## CAD4 (Cinnamyl alcohol dehydrogenase 4) in Arabidopsis thaliana

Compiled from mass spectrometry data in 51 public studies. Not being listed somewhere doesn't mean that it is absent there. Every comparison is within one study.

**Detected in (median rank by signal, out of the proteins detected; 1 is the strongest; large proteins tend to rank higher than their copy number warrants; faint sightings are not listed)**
• root [rank 380 of 4800 (7 studies, 120 to 3200)]
• seedling (Arabidopsis thaliana with Actinacidiphila bryophytorum) [rank 480 of 2400 (1 study)]
• seed [rank 900 of 7800 (1 study)]
• seedling (Arabidopsis thaliana with Actinacidiphila cocklensis) [rank 510 of 2400 (1 study)]
• shoot [rank 650 of 3700 (5 studies, 240 to 1000)]
• seedling [rank 740 of 3900 (18 studies, middle half 640 to 900)]
• rosette [rank 600 of 2500 (5 studies, 270 to 1600)]
• whole plant [rank 1000 of 4600 (5 studies, 600 to 4600)]
• leaf [rank 850 of 2800 (11 studies, middle half 660 to 1100)]
• leaf epidermis [rank 1600 of 3700 (1 study)]
• dry seed [rank 1400 of 2800 (1 study)]
• leaf epidermis (Arabidopsis thaliana with Fusarium graminearum) [rank 2400 of 3600 (1 study)]

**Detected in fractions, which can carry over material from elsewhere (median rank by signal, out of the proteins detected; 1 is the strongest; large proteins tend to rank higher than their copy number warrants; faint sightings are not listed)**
• cotyledon, soluble fraction [rank 250 of 1800 (1 study)]
• hypocotyl, cytosol [rank 560 of 2900 (1 study)]
• seed, monosomes [rank 1200 of 6300 (1 study)]
• seed, polysomes [rank 1200 of 5300 (1 study)]

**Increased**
• 48 h white light vs 0 h (etiolated), in whole seedlings of Arabidopsis thaliana Col-0 grown 3 days in the dark: 1.7× (n=3)
• 72 h white light vs 0 h (etiolated), in whole seedlings of Arabidopsis thaliana Col-0 grown 3 days in the dark: 1.8× (n=3)
• 96 h white light vs 0 h (etiolated), in whole seedlings of Arabidopsis thaliana Col-0 grown 3 days in the dark: 1.7× (n=3)
• bpg2 mutant with heterozygous uS10c deletion vs wild type, in 3-day-old Arabidopsis thaliana seedlings: 1.7× (n=3)
• nitrogen starvation vs control with nitrogen, in Arabidopsis thaliana Col-0 plants: 2.1× (n=4)
• nitrogen starvation vs control with nitrogen, in atg5 knockout, in Arabidopsis thaliana plants: 1.6× (n=4)
• nitrogen starvation vs control with nitrogen, in atg7 knockout, in Arabidopsis thaliana plants: 1.8× (n=4)
• nitrogen starvation vs control with nitrogen, in atg8 nine-gene mutant, in Arabidopsis thaliana plants: 1.8× (n=4)